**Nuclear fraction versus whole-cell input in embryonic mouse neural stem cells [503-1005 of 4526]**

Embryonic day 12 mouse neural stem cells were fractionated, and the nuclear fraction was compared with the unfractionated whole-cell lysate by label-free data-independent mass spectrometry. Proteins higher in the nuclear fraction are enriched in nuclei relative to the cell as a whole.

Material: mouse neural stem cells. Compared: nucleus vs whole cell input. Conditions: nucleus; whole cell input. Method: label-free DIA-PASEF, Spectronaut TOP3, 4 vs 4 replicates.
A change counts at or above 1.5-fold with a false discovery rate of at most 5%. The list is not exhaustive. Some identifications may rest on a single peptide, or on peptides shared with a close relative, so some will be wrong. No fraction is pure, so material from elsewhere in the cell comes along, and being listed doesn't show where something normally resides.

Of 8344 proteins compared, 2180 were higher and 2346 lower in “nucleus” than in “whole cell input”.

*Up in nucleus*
• Chaf1a | 5×
• Elavl1 | 5×
• Smc3 | 5×
• Macrod2 | 5×
• Actl6a | 4.9×
• Nip7 | 4.9×
• Ezh2 | 4.9×
• Spindoc | 4.9×
• Ccbe1 | 4.9×
• Rbm15 | 4.9×
• Rrp7a | 4.9×
• Smchd1 | 4.9×
• Brpf3 | 4.9×
• H1-0 | 4.9×
• Pogz | 4.9×
• Tfpt | 4.8×
• Fbxo38 | 4.8×
• Smarca2 | 4.8×
• Cdc40 | 4.8×
• Mga | 4.8×
• Tbl3 | 4.8×
• Phf10 | 4.8×
• Nsd2 | 4.8×
• Hira | 4.8×
• Adnp | 4.8×
• Magoh | 4.8×
• Rnps1 | 4.8×
• Sap30l | 4.8×
• Ccdc86 | 4.8×
• Rassf1 | 4.8×
• Klhl7 | 4.7×
• Elovl4 | 4.7×
• Ubtfl1 | 4.7×
• Chpt1 | 4.7×
• Neurod2 | 4.7×
• Kdm2b | 4.7×
• Ddx10 | 4.7×
• Adnp2 | 4.7×
• Stag2 | 4.7×
• Snrnp40 | 4.7×
• Kdm5a | 4.7×
• Rbbp4 | 4.7×
• Snrpd2 | 4.6×
• Ep400 | 4.6×
• Celf1 | 4.6×
• Ilf2 | 4.6×
• Cbx1 | 4.6×
• Ubtf | 4.6×
• Ccdc117 | 4.6×
• Suz12 | 4.6×
• Bcor | 4.6×
• Sp4 | 4.6×
• Tead3 | 4.6×
• Nudt16l1 | 4.6×
• Nop10 | 4.6×
• Msl1 | 4.5×
• Polr2i | 4.5×
• Hnrnpa3 | 4.5×
• Tpx2 | 4.5×
• Chpf | 4.5×
• Zzz3 | 4.5×
• Hcfc2 | 4.5×
• Orc2 | 4.5×
• Rrp9 | 4.5×
• Zkscan3 | 4.5×
• Kif27 | 4.5×
• Creb1 | 4.5×
• Bend3 | 4.5×
• Cenpt | 4.5×
• Eif4a3 | 4.5×
• Fn1 | 4.4×
• Nup42 | 4.4×
• Ptbp3 | 4.4×
• Krr1 | 4.4×
• Hes5 | 4.4×
• Mre11 | 4.4×
• Hnrnpa0 | 4.4×
• Tcof1 | 4.4×
• Atad5 | 4.4×
• Ddx39b | 4.4×
• Arid1b | 4.4×
• Nfyc | 4.4×
• Bicra | 4.4×
• Uhrf1 | 4.4×
• Alyref2 | 4.4×
• Nsd1 | 4.4×
• Cenpx | 4.4×
• B4galt7 | 4.4×
• Znf148 | 4.3×
• Myt1 | 4.3×
• Cdk2ap1 | 4.3×
• Epc1 | 4.3×
• Rock2 | 4.3×
• Nfyb | 4.3×
• Cstf3 | 4.3×
• Lcorl | 4.3×
• Bcl7a | 4.3×
• Znf513 | 4.3×
• Tra2a | 4.3×
• Trps1 | 4.3×
• Zfp646 | 4.3×
• Hdac1 | 4.3×
• Sin3a | 4.3×
• Plekha7 | 4.3×
• Mafg | 4.3×
• Sox21 | 4.3×
• Wiz | 4.3×
• Ccsap | 4.3×
• Rbm22 | 4.2×
• Hdac2 | 4.2×
• Ebf1 | 4.2×
• Ints3 | 4.2×
• Wtap | 4.2×
• Chd5 | 4.2×
• Cpsf1 | 4.2×
• Bmpr1a | 4.2×
• Eed | 4.2×
• Usp3 | 4.2×
• Sf3a1 | 4.2×
• Phf2 | 4.2×
• Rbm15b | 4.2×
• Pcgf6 | 4.2×
• Scaf4 | 4.2×
• Fsaf1 | 4.2×
• Pinx1 | 4.2×
• Snrnp200 | 4.1×
• Rbfox3 | 4.1×
• Tardbp | 4.1×
• Nrf1 | 4.1×
• Tra2b | 4.1×
• Kmt2a | 4.1×
• Stag1 | 4.1×
• Rprd2 | 4.1×
• Hnrnpu | 4.1×
• Znf821 | 4.1×
• Dach1 | 4.1×
• Sgo1 | 4.1×
• Kat6b | 4.1×
• Q8C4P0 Uncharacterized protein KIAA1958 homolog | 4.1×
• Knl1 | 4.1×
• Gpc4 | 4.1×
• Sf3a3 | 4.1×
• Cdyl | 4.1×
• Sik3 | 4.1×
• Taf5 | 4.1×
• U2af1l4 | 4×
• Utp18 | 4×
• Cxxc5 | 4×
• Ing3 | 4×
• Pcgf1 | 4×
• Mcoln2 | 4×
• Gorab | 4×
• Utp6 | 4×
• Ddx39a | 4×
• Plrg1 | 4×
• Gtf3c1 | 4×
• Snw1 | 4×
• Ddx17 | 4×
• Hnrnpa2b1 | 4×
• Dido1 | 4×
• Tdrd9 | 4×
• Mtf2 | 4×
• Tet1 | 4×
• Msl3 | 4×
• Gon4l | 4×
• Nfib | 4×
• Mpg | 4×
• Clock | 4×
• Mybl2 | 4×
• Zeb1 | 4×
• Nbn | 4×
• Alyref | 3.9×
• Sltm | 3.9×
• G2e3 | 3.9×
• Zeb2 | 3.9×
• Dhx8 | 3.9×
• Utp3 | 3.9×
• Ebf3 | 3.9×
• Rybp | 3.9×
• Trim35 | 3.9×
• Mbip | 3.9×
• Anpep | 3.9×
• Lig3 | 3.9×
• Kansl3 | 3.9×
• Gmip | 3.9×
• Nfrkb | 3.9×
• Bsn | 3.9×
• Matr3 | 3.9×
• Znf532 | 3.9×
• Ints6l | 3.9×
• Dnajc25 | 3.9×
• Meaf6 | 3.9×
• Cdc5l | 3.9×
• Sall1 | 3.9×
• Cbx3 | 3.9×
• Ilf3 | 3.9×
• Ddx18 | 3.8×
• Wdr33 | 3.8×
• Bhlhe22 | 3.8×
• Znf326 | 3.8×
• Zbed4 | 3.8×
• Mnt | 3.8×
• Lemd3 | 3.8×
• Hnrnpul2 | 3.8×
• Fam184b | 3.8×
• Satb1 | 3.8×
• Fbxo11 | 3.8×
• Usp42 | 3.8×
• Myof | 3.8×
• Gfap | 3.8×
• Znf462 | 3.8×
• Bud31 | 3.8×
• Naa40 | 3.8×
• Aqr | 3.8×
• Kmt2d | 3.8×
• Acat1 | 3.8×
• Zmym3 | 3.8×
• Znf592 | 3.8×
• H1-4 | 3.8×
• Znf687 | 3.8×
• Tada3 | 3.8×
• Grm1 | 3.7×
• Foxp1 | 3.7×
• Mbd1 | 3.7×
• Prpf19 | 3.7×
• Aatf | 3.7×
• Srsf7 | 3.7×
• Pds5a | 3.7×
• Celf2 | 3.7×
• Bicral | 3.7×
• Sf3b1 | 3.7×
• Xrcc1 | 3.7×
• Nop14 | 3.7×
• Rnpc3 | 3.7×
• Chml | 3.7×
• Srsf10 | 3.7×
• Shprh | 3.7×
• Plxnb3 | 3.7×
• Zc3h14 | 3.7×
• Myef2 | 3.7×
• Yeats2 | 3.7×
• Cdca2 | 3.7×
• Rbm25 | 3.7×
• Ccnq | 3.7×
• Trub1 | 3.7×
• Prdm16 | 3.7×
• Znf496 | 3.7×
• Pals1 | 3.7×
• Tasor | 3.7×
• Aurkb | 3.7×
• Bcas2 | 3.7×

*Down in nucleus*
• Cndp2 | 6.8×
• Fbxo22 | 6.8×
• Nme1 | 6.8×
• Lzic | 6.8×
• Pkm | 6.8×
• Npepps | 6.8×
• Gyg1 | 6.8×
• Hat1 | 6.7×
• Prdx2 | 6.7×
• Cpne3 | 6.7×
• Uba1 | 6.7×
• Ppm1b | 6.7×
• Ptms | 6.7×
• Gsta4 | 6.7×
• Dalrd3 | 6.6×
• Glod4 | 6.6×
• Papss1 | 6.6×
• Ppp5c | 6.6×
• Saal1 | 6.6×
• Mri1 | 6.6×
• Enoph1 | 6.6×
• Ckb | 6.6×
• Cmpk1 | 6.6×
• Atg101 | 6.5×
• Sms | 6.5×
• Ankfy1 | 6.5×
• Ppm1g | 6.5×
• Atg4b | 6.5×
• Urod | 6.5×
• Cotl1 | 6.5×
• Psme4 | 6.5×
• Pitpnb | 6.5×
• Cdc34 | 6.4×
• Cfap36 | 6.4×
• Pgp | 6.4×
• Abraxas2 | 6.4×
• Abracl | 6.4×
• Rps6ka3 | 6.4×
• Nudt2 | 6.3×
• Adrm1 | 6.3×
• Tnip1 | 6.3×
• Huwe1 | 6.3×
• Thtpa | 6.3×
• Adprs | 6.3×
• Tbcd | 6.3×
• Ckm | 6.2×
• Dera | 6.2×
• Ndrg3 | 6.2×
• Prune1 | 6.2×
• Ahsa1 | 6.2×
• Tsn | 6.2×
• Jpt1 | 6.2×
• Dph7 | 6.2×
• Impdh2 | 6.2×
• Armt1 | 6.2×
• Btf3l4 | 6.1×
• Rfk | 6.1×
• Pfdn2 | 6.1×
• Usp47 | 6.1×
• Dnajc24 | 6.1×
• Thumpd3 | 6.1×
• Adat2 | 6.1×
• Chfr | 6.1×
• Cpne1 | 6×
• Rwdd1 | 6×
• Trmt112 | 6×
• Map2k5 | 6×
• Fnta | 6×
• St13 | 6×
• Apip | 6×
• Impdh1 | 6×
• Ranbp1 | 5.9×
• Nubp1 | 5.9×
• Lage3 | 5.9×
• Gart | 5.8×
• Akr1e2 | 5.8×
• Nudc | 5.8×
• Ube3a | 5.8×
• Mettl26 | 5.8×
• Psma3 | 5.8×
• Sh3bgrl | 5.8×
• Vbp1 | 5.8×
• Samhd1 | 5.8×
• Bcl10 | 5.8×
• Ubl7 | 5.8×
• Phgdh | 5.8×
• Ppid | 5.8×
• Zng1 | 5.8×
• Pdcd4 | 5.8×
• Asns | 5.8×
• Uck2 | 5.7×
• Ube2o | 5.7×
• Usp14 | 5.7×
• G6pdx | 5.7×
• Mapk1ip1l | 5.7×
• Tpmt | 5.7×
• Usp11 | 5.7×
• Ccnd1 | 5.6×
• Vcan | 5.6×
• Tubb3 | 5.6×
• Ppp4r2 | 5.6×
• Ndrg2 | 5.6×
• Gnpnat1 | 5.5×
• Commd4 | 5.5×
• Nudt5 | 5.5×
• Gstm7 | 5.5×
• Pus1 | 5.5×
• Lasp1 | 5.5×
• Surf2 | 5.5×
• Cdk4 | 5.5×
• Bpgm | 5.5×
• Abce1 | 5.4×
• Gars1 | 5.4×
• Ogfr | 5.4×
• Wdr77 | 5.4×
• Dnph1 | 5.4×
• Chordc1 | 5.4×
• Rida | 5.4×
• Q91V76 Ester hydrolase C11orf54 homolog | 5.4×
• Pdcd5 | 5.4×
• Carhsp1 | 5.3×
• Psmb5 | 5.3×
• Memo1 | 5.3×
• Ttc27 | 5.3×
• Npl | 5.3×
• Prmt5 | 5.3×
• Dbnl | 5.3×
• Faim | 5.3×
• Qdpr | 5.3×
• Nap1l4 | 5.3×
• Dcaf11 | 5.3×
• Dtymk | 5.3×
• Pls3 | 5.3×
• Prps2 | 5.3×
• Eml5 | 5.3×
• Ecpas | 5.3×
• Ube4b | 5.2×
• Sart3 | 5.2×
• Prps1 | 5.2×
• Cdc37 | 5.2×
• Rnf181 | 5.2×
• Arl2bp | 5.2×
• Prpsap2 | 5.2×
• Blmh | 5.2×
• Slc25a14 | 5.2×
• Hikeshi | 5.2×
• Pygb | 5.1×
• Psmd2 | 5.1×
• Psme1 | 5.1×
• Plcg1 | 5.1×
• Sugt1 | 5.1×
• Smyd5 | 5.1×
• Oxsr1 | 5.1×
• Mapk14 | 5.1×
• Psmc6 | 5.1×
• Hsph1 | 5.1×
• Csrp1 | 5.1×
• Eif5a | 5.1×
• Ppia | 5×
• Alad | 5×
• Psmd6 | 5×
• Grhpr | 5×
• Cdk6 | 5×
• Ywhaq | 5×
• Dnpep | 5×
• Rlbp1 | 5×
• Pfdn1 | 5×
• Limd1 | 5×
• Pus7 | 5×
• Apba2 | 5×
• Rabl6 | 5×
• Psmd1 | 5×
• Psmb6 | 4.9×
• Psmc1 | 4.9×
• Brox | 4.9×
• Gstm1 | 4.9×
• Ppp1r2 | 4.9×
• Ipo8 | 4.9×
• Stat5b | 4.9×
• Ufm1 | 4.9×
• Uba3 | 4.9×
• Gsdme | 4.9×
• Psmg2 | 4.9×
• Slc7a6os | 4.9×
• Cfl1 | 4.9×
• Capns1 | 4.9×
• Natd1 | 4.9×
• Mdp1 | 4.9×
• Rrm2 | 4.9×
• Gclm | 4.8×
• Fkbp1a | 4.8×
• Dock5 | 4.8×
• Hectd1 | 4.8×
• Set | 4.8×
• Aif1l | 4.8×
• Hmcn1 | 4.8×
• Dlgap4 | 4.8×
• Pitpna | 4.8×
• Gphn | 4.8×
• Ipo9 | 4.8×
• Qrich1 | 4.8×
• Coasy | 4.8×
• Eef1akmt2 | 4.8×
• Rps15 | 4.8×
• Npepl1 | 4.8×
• Ppp4r3b | 4.8×
• Nedd4 | 4.8×
• Stip1 | 4.8×
• Cab39 | 4.8×
• Stambp | 4.8×
• Psmb4 | 4.8×
• Ubqln2 | 4.8×
• Btf3 | 4.8×
• Ube2c | 4.8×
• Snap29 | 4.8×
• Pak2 | 4.8×
• Ppp6r1 | 4.8×
• Tbpl1 | 4.8×
• Pgd | 4.7×
• Pgm2 | 4.7×
• Gne | 4.7×
• Wars1 | 4.7×
• Akt3 | 4.7×
• Capn2 | 4.7×
• Cnbp | 4.7×
• Setd7 | 4.7×
• Arhgap1 | 4.7×
• Fkbp4 | 4.7×
• Crip2 | 4.7×
• RO60 | 4.7×
• Kntc1 | 4.6×
• Crk | 4.6×
• Anxa4 | 4.6×
• Pex19 | 4.6×
• Togaram1 | 4.6×
• Eif4b | 4.6×
• Zfyve19 | 4.6×
• Gss | 4.6×
• Ptpn11 | 4.6×
• Cth | 4.6×
• Plin3 | 4.6×
• Ahcyl1 | 4.6×
• Ubfd1 | 4.6×
• Arih2 | 4.6×
• Gdi2 | 4.6×
• Ppp4c | 4.6×
• Tbcc | 4.6×
• Pin1 | 4.6×
• Acaca | 4.5×
• Acot1 | 4.5×
• Eral1 | 4.5×
• Ankrd28 | 4.5×